## LOC100784610 STI1/HOP DP domain-containing protein in Glycine max

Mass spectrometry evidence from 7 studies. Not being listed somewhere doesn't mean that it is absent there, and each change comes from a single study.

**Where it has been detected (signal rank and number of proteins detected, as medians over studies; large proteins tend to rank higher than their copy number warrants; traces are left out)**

  seed	no. 760 of 3500 (1 study)
  alternative protein food	no. 1100 of 4300 (1 study)
  radicle	no. 1000 of 3100 (1 study)
  tempeh (microbial community with Glycine max)	no. 650 of 1100 (1 study)
  root	no. 1500 of 5500 (1 study)
  leaf	no. 1400 of 4500 (2 studies, 310 to 2500)
  tofu	no. 880 of 1300 (1 study)